== Bordetella pertussis Periplasmic chaperone PpiD (ppiD) [Q7VXL9] ==

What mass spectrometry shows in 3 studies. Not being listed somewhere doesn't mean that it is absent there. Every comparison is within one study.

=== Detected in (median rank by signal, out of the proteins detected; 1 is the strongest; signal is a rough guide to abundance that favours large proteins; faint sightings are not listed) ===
- cultured cells	rank 280 of 1400 (3 studies, 110 to 410)

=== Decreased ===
- iron-depleted vs iron-replete medium, wild type [Bordetella pertussis Tohama I cultured in Steiner-Scholte medium]: 2.1-fold (n=4)
- iron-depleted vs iron-replete medium, hfq mutant [Bordetella pertussis Tohama I cultured in Steiner-Scholte medium]: 1.9-fold (n=4)